# Copper-transporting ATPase 2 (ATP7B) in Homo sapiens

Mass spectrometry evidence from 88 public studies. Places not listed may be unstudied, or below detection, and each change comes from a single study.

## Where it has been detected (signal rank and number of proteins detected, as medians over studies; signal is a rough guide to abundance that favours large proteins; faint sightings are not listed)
• Huh7 cells (Homo sapiens with MERS coronavirus); no. 1400 of 6900 (1 study)
• hepatocyte-like cells; no. 1500 of 3300 (1 study)
• SET-2 cells; no. 2200 of 5900 (1 study)
• blood; no. 1700 of 3400 (1 study)
• Huh7 cells (Homo sapiens with SARS coronavirus); no. 2800 of 6500 (1 study)
• choroid plexus organoids; no. 2800 of 6300 (1 study)
• hepatic progenitor cells; no. 2000 of 3400 (1 study)
• HEL92.1.7 cells; no. 2700 of 5800 (1 study)
• dermal microvascular endothelial cells; no. 3000 of 6500 (1 study)
• Huh7 cells (Homo sapiens with Severe acute respiratory syndrome coronavirus 2); no. 3300 of 7600 (1 study)
• induced hepatocytes; no. 2900 of 5900 (1 study)
• LS1034 cells; no. 3400 of 7900 (1 study)
• Flp-In T-REx 293 cells; no. 3800 of 8300 (1 study)
• hepatocytes; no. 3000 of 5200 (2 studies, 2900 to 3200)
• SW1463 cells; no. 4000 of 8600 (1 study)
• A375 cells; no. 4200 of 9000 (1 study)
• sperm; no. 3200 of 5000 (4 studies, 2800 to 3500)
• patient-derived tumoroids; no. 3700 of 6600 (1 study)
• HepG2 cells; no. 4000 of 7800 (10 studies, middle half 3400 to 4500)
• pleura; no. 3500 of 5500 (1 study)
• stem cell-derived islets; no. 3300 of 4700 (1 study)
• 293T cells; no. 4100 of 7600 (1 study)
• 293T cells (Homo sapiens with Severe acute respiratory syndrome coronavirus 2); no. 4200 of 7600 (1 study)
• Huh7 cells; no. 4400 of 7600 (5 studies, 1600 to 4900)
• LS180 cells; no. 5300 of 11000 (1 study)
• Caco-2 cells (Homo sapiens with Severe acute respiratory syndrome coronavirus 2); no. 4500 of 7400 (1 study)
• VL-17A cells; no. 4100 of 6100 (1 study)
• MIA PaCa-2 cells; no. 5000 of 8600 (1 study)
• Caco-2 cells; no. 4500 of 6800 (3 studies, 3600 to 4500)
• Calu-3 cells; no. 4700 of 7400 (1 study)
• placenta barrier model; no. 4600 of 7200 (1 study)
• MCF7 and T47D cells; no. 4700 of 7400 (1 study)
• iPSC-derived dopaminergic neurons; no. 5200 of 8800 (1 study)
• HEK293 cells; no. 5000 of 8100 (7 studies, 3900 to 6500)
• NCI-H1568 cells; no. 4700 of 7200 (1 study)
• MDA-MB-468 cells; no. 5800 of 11000 (1 study)
• Calu-3 cells (Homo sapiens with Severe acute respiratory syndrome coronavirus 2); no. 4900 of 7400 (1 study)
• HEK293T cells; no. 5100 of 8000 (6 studies, 3500 to 6300)
• D283 Med cells; no. 5600 of 9600 (1 study)
• VCaP cells; no. 4900 of 7100 (1 study)
• iPSC-derived cardiomyocytes; no. 6400 of 11000 (1 study)
• lentoid bodies; no. 5800 of 8700 (1 study)
• COR-L24 cells; no. 5900 of 8500 (1 study)
• SK-MEL-28 cells; no. 6800 of 11000 (1 study)
• PC-3 cells; no. 6300 of 9000 (1 study)

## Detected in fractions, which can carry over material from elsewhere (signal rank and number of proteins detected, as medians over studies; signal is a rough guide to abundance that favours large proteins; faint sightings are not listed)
• amniotic fluid, extracellular vesicles; no. 610 of 3400 (1 study)
• A549 cells, late endosomes (Homo sapiens with Influenza A virus); no. 1800 of 7200 (1 study)

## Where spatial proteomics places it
• Golgi apparatus, including endosome and lysosome; HCC827 cells, MCF7 cells, NCI-H322 cells
• golgi apparatus; liver

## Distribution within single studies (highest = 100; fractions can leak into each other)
• HCC1419 cells 100, CAL-51 cells 77, T47D cells 53, BT-20 cells 50, down to SUM149PT cells 32
• NALM-16 cells 100, ALL-SIL cells 93, Jurkat cells 75, NALM-6 cells 52, down to NALL-1 cells 15
• fractions of HEK293T cells: REEP5-positive ER membrane vesicles 100, microsomes 67, whole 29
• fractions of HEK293T cells: SEC61b-positive ER membrane vesicles 100, microsomes 56, whole 33

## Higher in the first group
• ITM2B knockdown vs control — migrasomes purified from human 786-O renal carcinoma cells — 2.1-fold (n=3)
• SARS-CoV-2 infection vs mock — primary human brain astrocytes cultured from healthy cortical tissue — 2-fold (n=3)
• HIV-1 and SARS-CoV-2 co-infection vs mock — primary human brain astrocytes cultured from healthy cortical tissue — 2-fold (n=3)
• orthochromatic stage vs polychromatophilic stage — FACS-sorted erythroid cells from in vitro differentiation of human CD34+ hematopoietic stem and progenitor cells — 1.6-fold (n=4)
• SBDS siRNA vs AllStars control siRNA, 2 days — human foreskin fibroblast line hFF — 1.3-fold (n=3)
• SBDS siRNA vs AllStars control siRNA, 4 days — human foreskin fibroblast line hFF — 1.3-fold (n=3)
• LYSET knockout vs wild type — lysosomes purified from human HEK293T cells — 1.6-fold (n=3)
• induced hepatocytes vs iPSCs, both control — induced hepatocytes differentiated from human iPSCs in culture vs human induced pluripotent stem cells — 8.1-fold (n=5)
• day 1 vs day 0 of neuronal differentiation — H9 human embryonic stem cells differentiating into induced neurons by NGN2 induction — 1.4-fold (n=2)
• day 2 vs day 0 of neuronal differentiation — H9 human embryonic stem cells differentiating into induced neurons by NGN2 induction — 1.8-fold (n=2)
• day 4 vs day 0 of neuronal differentiation — H9 human embryonic stem cells differentiating into induced neurons by NGN2 induction — 1.3-fold (n=2)
• iPSC-derived endothelial cells (day 21) vs undifferentiated iPSCs — human iPSC-derived endothelial cells vs human induced pluripotent stem cells — 2.7-fold (n=3)
• day 3 of neuronal differentiation vs undifferentiated iPSCs — human KOLF2.1J iPSCs differentiated into neurons in culture — 1.5-fold (n=5)
• day 7 of neuronal differentiation vs undifferentiated iPSCs — human KOLF2.1J iPSCs differentiated into neurons in culture — 2-fold (n=5)
• day 10 of neuronal differentiation vs undifferentiated iPSCs — human KOLF2.1J iPSCs differentiated into neurons in culture — 1.7-fold (n=5)
• day 14 of neuronal differentiation vs undifferentiated iPSCs — human KOLF2.1J iPSCs differentiated into neurons in culture — 1.7-fold (n=5)
• day 21 of neuronal differentiation vs undifferentiated iPSCs — human KOLF2.1J iPSCs differentiated into neurons in culture — 1.9-fold (n=5)
• day 7 of differentiation vs day 0 iPSCs — human Ff-I01 iPSCs differentiated into hepatocyte-like cells in 2D culture — 1.8-fold (n=3)
• day 9 of differentiation vs day 0 iPSCs — human Ff-I01 iPSCs differentiated into hepatocyte-like cells in 2D culture — 2.9-fold (n=3)
• day 11 of differentiation vs day 0 iPSCs — human Ff-I01 iPSCs differentiated into hepatocyte-like cells in 2D culture — 5.5-fold (n=3)
• day 13 of differentiation vs day 0 iPSCs — human Ff-I01 iPSCs differentiated into hepatocyte-like cells in 2D culture — 12-fold (n=3); this study has 2 more such comparisons
• MYLIP knockdown vs non-targeting control — lysosomes isolated by Lyso-IP from human K562 CRISPRi cells (total lysosomal extract) — 1.8-fold (n=3)
• 2% DMSO vs N2B27 medium without DMSO — human naive pluripotent stem cells differentiated in 2D culture toward trophectoderm — 2.5-fold
• 1 nM R1881 for 14 h vs DMSO — human VCaP prostate cancer cells after 2 days in hormone-deprived medium — 2.7-fold (n=3)
• 1 nM R1881 for 28 h vs DMSO — human VCaP prostate cancer cells after 2 days in hormone-deprived medium — 2.4-fold (n=3)

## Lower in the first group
• 100 µM vemurafenib vs DMSO control (1 h) — cultured human dermal microvascular endothelial cells from foreskin — 1.7-fold (n=3)
• TIMMDC1 knockout vs wild type — human HEK293T cells — 1.5-fold (n=3)
• HNF4A SUMO consensus motif mutant (K365R, D367A) vs wild type, at day 9 — hepatic progenitor cells (day 9 of differentiation) derived from human embryonic stem cells — 1.7-fold (n=4)
• HNF4A DNA-binding domain deletion vs wild type, at day 16 — immature hepatocytes (day 16 of differentiation) derived from human embryonic stem cells — 5.2-fold (n=4)
• day 12 vs day 0 of neuronal differentiation — H9 human embryonic stem cells differentiating into induced neurons by NGN2 induction — 1.5-fold (n=2)
• long-term estrogen-deprived (LTED) vs parental, both serum-starved and unstimulated — human MCF7 breast cancer cells — quantified only in parental 0 min (n=3)
• CD44 siRNA knockdown vs control — human MDA-MB-231 breast cancer cells — 2.4-fold (n=3)
• JNJ-64619178 plus indisulam (96 h) vs DMSO — human PSN1 pancreatic cancer cells — 1.7-fold (n=8)
• differentiated vs undifferentiated, wild type — human SH-SY5Y neuroblastoma cells — 4.6-fold (n=3)

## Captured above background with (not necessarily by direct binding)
• FLAG-ACAD11 pull-down vs empty vector control pull-down — anti-FLAG pull-downs from human HEK293 cells — 4.5-fold (n=5)
• Kir2.1 Δ314-315 mutant BioID vs transmembrane control BioID — BirA*-FLAG bait BioID streptavidin pull-downs from human Flp-In T-REx 293 cells — quantified only in Kir2.1 mutant (n=3)
• wild-type iRhom2-3xHA pull-down vs GFP control — anti-HA immunoprecipitates from human HEK293 cells stably expressing GFP or HA-tagged mouse iRhom2 — 2.4-fold (n=3)
• TurboID-TMEM192 vs cytosolic TurboID-NES, both after starvation and replenishment — streptavidin pull-downs of biotinylated proteins from human Flp-In T-REx 293 cells expressing TurboID fusions — quantified only in TMEM192 replenished (n=3)
• TurboID-RNF10 (24 h) pull-down vs TurboID-eGFP (6 h induction) pull-down — streptavidin pull-downs of biotinylated proteins from human HEK293 Flp-In cells expressing TurboID-RNF10 vs streptavidin pull-downs of biotinylated proteins from human HEK293 Flp-In cells expressing TurboID-eGFP — 5-fold (n=3)
• endosome APEX2 (2xFYVE) vs cytosolic APEX2 (NES) — streptavidin pull-downs of APEX2-biotinylated proteins from human HEK293T cells — 2.4-fold (n=3)
• lysosomal APEX2 (LAMP1) vs cytosolic APEX2 (NES) — streptavidin pull-downs of APEX2-biotinylated proteins from human HEK293T cells — 3.3-fold (n=3)
• late endosome/lysosome APEX2 (LAMTOR1) vs cytosolic APEX2 (NES) — streptavidin pull-downs of APEX2-biotinylated proteins from human HEK293T cells — 2.9-fold (n=3)
• PLD3-FLAG pull-down vs untagged PLD3 control — anti-FLAG pull-downs from human HEK293T cells co-expressing PLD3 and FICD — quantified only in PLD3-FLAG bait (n=3)

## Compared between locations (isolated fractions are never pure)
• late vs early endosomes, infected without amphotericin B — Homo sapiens A549 cells — 2.4-fold higher (n=3)
• microsomes vs cell lysate — human HEK293T cells expressing cleavable epitope-tagged REEP5 — 2.1-fold higher (n=3)
• microsomes vs cell lysate — human HEK293T cells expressing cleavable epitope-tagged SEC61b — 1.6-fold higher (n=3)
• liver sinusoidal endothelial cells vs hepatocytes — Homo sapiens — quantified only in Hepatocytes (n=3)

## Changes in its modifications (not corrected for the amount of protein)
• S1401 phosphorylation (P35670): 10% serum (10 min) vs untreated — human ML-1 cells — 61-fold lower (n=4)
• S218 phosphorylation (P35670): vvDD-IL2 vaccinia virus infection vs mock — human PANC-1 pancreatic carcinoma cells — 1.8-fold higher (n=4)